**ruvbl1 RuvB-like 1, Xenopus laevis**

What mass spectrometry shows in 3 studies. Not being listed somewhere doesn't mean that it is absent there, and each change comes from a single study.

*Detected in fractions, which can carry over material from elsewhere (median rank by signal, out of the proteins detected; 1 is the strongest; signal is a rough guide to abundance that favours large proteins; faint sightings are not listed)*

  egg extract, chromatin | no. 88 of 1100 (2 studies, 87 to 88)
  egg extract, sucrose gradient fraction | no. 370 of 2000 (1 study)

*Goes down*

  sperm chromatin re-isolated from Xenopus laevis egg extract; UV-C irradiated DNA vs untreated DNA: 1.7x (n=4)

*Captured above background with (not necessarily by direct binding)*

  antibody pull-downs from Xenopus laevis egg extract; SCAI-C antibody pull-down vs control IgG: 2.6x (n=4)